# P0017B12.8-1 – H(+)-exporting diphosphatase, Oryza sativa

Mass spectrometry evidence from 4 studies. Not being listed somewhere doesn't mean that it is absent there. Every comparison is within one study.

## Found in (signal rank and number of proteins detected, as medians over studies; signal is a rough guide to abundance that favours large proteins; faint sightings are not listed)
- seed | rank 230 of 6000 (1 study)
- leaf | rank 400 of 7800 (3 studies, 160 to 1700)
- seedling | rank 600 of 4200 (1 study)

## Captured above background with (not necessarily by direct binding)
- pull-downs from native extracts of 2-week-old rice seedlings | pull-down from GPX1-overexpressing line vs wild type | 3.2x (n=3)